== PLPP1 – Phospholipid phosphatase 1, Sus scrofa [P60588] ==

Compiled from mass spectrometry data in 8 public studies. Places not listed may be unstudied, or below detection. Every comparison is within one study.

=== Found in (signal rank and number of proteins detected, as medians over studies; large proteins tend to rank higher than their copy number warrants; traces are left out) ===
  glomerulus | #390 of 1400 (1 study)
  sperm | #590 of 1700 (1 study)
  jejunum | #1600 of 3500 (1 study)
  lung | #2800 of 6100 (1 study)
  lung | #2700 of 4600 (1 study)
  pancreas | #3400 of 6000 (1 study)
  liver | #3900 of 5600 (1 study)
  anterior pituitary cells | #4300 of 6400 (1 study)

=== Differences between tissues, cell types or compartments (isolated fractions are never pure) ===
  gastrointestinal mucus of adult pig; jejunum vs proximal colon: 1.7-fold lower (n=3)